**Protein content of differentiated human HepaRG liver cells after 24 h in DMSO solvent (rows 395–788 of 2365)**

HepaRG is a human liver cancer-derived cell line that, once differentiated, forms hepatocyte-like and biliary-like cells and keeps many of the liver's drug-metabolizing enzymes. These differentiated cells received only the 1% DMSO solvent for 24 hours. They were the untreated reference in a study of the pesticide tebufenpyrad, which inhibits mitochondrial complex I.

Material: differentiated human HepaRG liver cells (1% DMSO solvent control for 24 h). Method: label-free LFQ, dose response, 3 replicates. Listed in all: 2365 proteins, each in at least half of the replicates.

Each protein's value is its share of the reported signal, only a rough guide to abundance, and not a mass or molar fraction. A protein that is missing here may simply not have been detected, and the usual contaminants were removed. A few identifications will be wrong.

gene	share (%)
PSMA5	0.054
FECH	0.053
NDUFAF2	0.053
CYC1	0.053
ATP5MK	0.053
ARHGDIA	0.053
ECI1	0.053
CCT2	0.053
ACSL5	0.053
POR	0.053
SQOR	0.053
ACSS2	0.052
RPL19	0.052
EEF1D	0.052
PSMA4	0.051
SPR	0.051
NNT	0.051
RPS26/RPS26P11	0.051
RPN1	0.05
SLC25A11	0.05
CCT6A	0.05
SRSF3	0.05
ALDH3A1	0.05
CAPNS1	0.05
EPHX2	0.05
HSP90AB2P	0.05
SCCPDH	0.049
SFPQ	0.049
CES2	0.049
FAU	0.049
RPL26	0.049
LRRC59	0.049
UGT2B15/UGT2B17	0.049
EBP	0.049
RPL35A	0.049
UROD	0.049
DHCR7	0.049
PTGES3	0.049
DHCR24	0.049
ANXA7	0.048
CCT3	0.048
PABPC1/PABPC3	0.048
CRYZ	0.048
FIS1	0.048
CMPK1	0.048
ARL6IP5	0.048
VDAC3	0.047
IMMT	0.047
HMGCL	0.047
IQGAP2	0.047
RHOA	0.047
LRPPRC	0.047
AKR7A2	0.047
MYH14	0.047
RPL36	0.047
PAFAH1B2	0.046
AASS	0.046
KHK	0.046
ANPEP	0.046
PDLIM1	0.045
PPA2	0.045
HUWE1	0.045
MT-CO1	0.045
DYNC1H1	0.045
PSMB2	0.045
ARF4	0.045
TIMM13	0.045
IDI1	0.045
CAP1	0.044
FKBP1A	0.044
PCCB	0.044
TKFC	0.044
TBCA	0.044
ACOT1	0.044
PCBP2	0.044
PSMA1	0.043
TCP1	0.043
PTMA	0.043
BAAT	0.043
SND1	0.043
DLAT	0.043
CNN3	0.043
QDPR	0.043
AK1	0.042
RPS10	0.042
SEC22B	0.042
RAB18	0.042
RPL36AL	0.042
ALDH1B1	0.042
LAP3	0.042
TSPO	0.042
TMED10	0.042
CDC42	0.042
SEPTIN2	0.042
UQCRFS1/UQCRFS1P1	0.042
CPD	0.042
NPC2	0.042
EIF3F	0.041
ERP29	0.041
HNRNPA2B1	0.041
BCAP31	0.041
XRCC6	0.041
SFXN3	0.041
CISD1	0.041
UQCRH	0.041
AK3	0.041
DBI	0.041
NDUFB10	0.041
GCDH	0.041
PDXK	0.041
NME1	0.04
CCT8	0.04
PSME2	0.04
CCT7	0.04
CLTC	0.04
DNPH1	0.04
PSMB1	0.04
PAICS	0.04
STOM	0.04
TXNDC5	0.039
MYDGF	0.039
PC	0.039
LMAN1	0.039
TIMM8A	0.039
AP2B1	0.039
CCT5	0.039
ATP5F1E/ATP5F1EP2	0.039
PSMA2	0.039
SRP14	0.039
TLN1	0.039
HSD17B12	0.039
HNRNPU	0.039
LMAN2	0.039
PSMA6	0.039
NACA	0.039
OGDH	0.039
NAA15	0.039
TMED2	0.039
HNRNPL	0.039
HNRNPH1	0.039
CCT4	0.038
CAPN1	0.038
PGRMC1	0.038
CYP4F11	0.038
GAA	0.038
CAPZA2	0.038
CLYBL	0.038
PPP2R1A	0.038
NDUFAB1	0.038
SURF4	0.038
DDOST	0.038
RDX	0.037
FMO3	0.037
ISOC2	0.037
SSR4	0.037
MTHFD1	0.037
ACOT2	0.037
H2BC3/H2BC13/H2BC9/…	0.037
RAB5C	0.037
MMUT	0.037
ATP1B1	0.037
DYNLL2	0.037
HDGF	0.037
CA2	0.036
MTTP	0.036
SEPTIN7	0.036
ATP2A2	0.036
ACSL4	0.036
RAB2A	0.036
ACLY	0.036
ITGB6	0.036
HNRNPD	0.036
ORM1	0.036
NSF	0.035
SRP9	0.035
RHOC	0.035
PA2G4	0.035
ITGB1	0.035
HMGB1	0.035
PSMA7	0.035
PSMB4	0.035
FLNB	0.035
NARS1	0.035
TMEM97	0.035
ABHD10	0.035
CTSZ	0.035
CAPZB	0.034
NHERF1	0.034
SEPTIN11	0.034
BCKDHB	0.034
ALAD	0.034
RAC1/RAC3/RAC2	0.034
HINT2	0.034
RNH1	0.034
NFS1	0.034
PCCA	0.034
RPS27L/RPS27	0.034
RAB11B/RAB11A	0.034
IQGAP1	0.034
KIF5B	0.033
RPL37A	0.033
PSMB3	0.033
DHRS7	0.033
NDUFS1	0.033
MPC2	0.033
RAB10	0.033
NANS	0.033
HIBCH	0.033
ACTR3	0.033
CALU	0.033
UBR4	0.032
EHD1	0.032
MCCC1	0.032
CYB5R1	0.032
CPS1	0.032
RPS14	0.032
NAP1L1	0.032
ANP32B	0.032
PGM2	0.032
CTSA	0.032
REEP5	0.032
WDR1	0.032
NAXE	0.032
ACO1	0.032
HIGD1A	0.032
UBE2N/UBE2NL	0.032
CSTB	0.032
PSMA3	0.032
REEP6	0.032
GGT5	0.032
COPB1	0.031
EIF3M	0.031
CTNNB1	0.031
PSMB6	0.031
CPT2	0.031
SEC61A1/SEC61A2	0.031
RPL38	0.031
RRBP1	0.031
PYGL	0.031
DHRS4	0.031
LTA4H	0.031
SEPTIN9	0.031
UQCRQ	0.03
GCHFR	0.03
RPN2	0.03
RAB7A	0.03
RAD23B	0.03
KDELR2	0.03
CAPN2	0.03
SDHC	0.03
UBE2D2/UBE2D3	0.03
UGGT1	0.03
ATIC	0.03
ETHE1	0.03
ERGIC1	0.03
H2AC11/H2AC14/H2AJ/…	0.029
CSE1L	0.029
TP53I3	0.029
PRKAR2A	0.029
ETFDH	0.029
CTH	0.029
PON2	0.029
MPST	0.029
FKBP2	0.029
FKBP3	0.029
GPT	0.029
SSB	0.029
UQCRB	0.029
EIF6	0.029
CYP2C9	0.028
NDUFB5	0.028
SKP1	0.028
ACOX1	0.028
CAND1	0.028
SFXN1	0.028
DDAH1	0.028
RCN1	0.028
ADK	0.028
GNB1	0.028
HSD17B6	0.028
BSG	0.028
RPS23	0.028
SLC25A13	0.028
ATL3	0.028
ACADSB	0.028
ILF2	0.028
SCARB2	0.028
EIF4A2	0.027
GCLC	0.027
ADH4	0.027
C11orf54	0.027
PXMP2	0.027
SUB1	0.027
NDUFS8	0.027
NIT2	0.027
S100A9	0.027
NDUFA5	0.027
ACP1	0.027
TMED7	0.027
DDX39B	0.027
GCSH	0.027
SAA1	0.027
GSTZ1	0.026
ST13/ST13P5/ST13P4	0.026
RNPEP	0.026
OLA1	0.026
LYPLA2	0.026
FAM162A	0.026
YWHAH	0.026
FAM114A2	0.026
PCYOX1	0.026
EIF1AX/EIF1AY	0.026
MME	0.026
GSTT1	0.026
SUCLA2	0.026
OTC	0.026
NDUFA8	0.026
SRSF2	0.026
UFM1	0.026
HTATIP2	0.026
PSMC2	0.026
BCKDHA	0.026
PGLS	0.026
CRAT	0.026
TECR	0.026
PSMD13	0.026
CSRP1	0.026
SLC25A24	0.025
COPG1	0.025
RANBP1	0.025
SLC25A20	0.025
CYP4F2	0.025
NDUFB1	0.025
NUTF2	0.025
SARS1	0.025
NUDT5	0.025
GPC1	0.025
PRKDC	0.025
ALDH5A1	0.025
PLCXD3	0.025
ACAD11	0.025
EIF3C/EIF3CL	0.025
LHPP	0.025
OCIAD1	0.025
ALCAM	0.025
SEC13	0.025
TPD52L2	0.025
NDUFA10	0.025
FAHD1	0.025
EIF4H	0.025
HEXB	0.025
VARS1	0.025
ECI2	0.025
TMED5	0.025
UBE2L3	0.025
PDLIM5	0.025
ACTN1	0.025
STIP1	0.025
LASP1	0.025
PGRMC2	0.025
ADH6	0.025
APEX1	0.025
CASK	0.024
SNRPD3	0.024
MYO1C	0.024
ACADL	0.024
DDX3X/DDX3Y	0.024
TOMM70	0.024
EEF1A2	0.024
AK4	0.024
S100A2	0.024
UGT2B4	0.024
DBT	0.024
GLYAT	0.024
ARF6	0.024
LACTB	0.024
KPNB1	0.024
PPL	0.024
DIABLO	0.024
TMEM205	0.024
C4A/C4B	0.024
CYB5B	0.023
COPZ1	0.023
GNG12	0.023
BCAT2	0.023
SERBP1	0.023
TXN2	0.023
VAPA	0.023
CD44	0.023
HSPA4	0.023
LONP1	0.023
GAGE12I/GAGE12G/GAGE12F/…	0.023
PSMD4	0.023
STAT3	0.023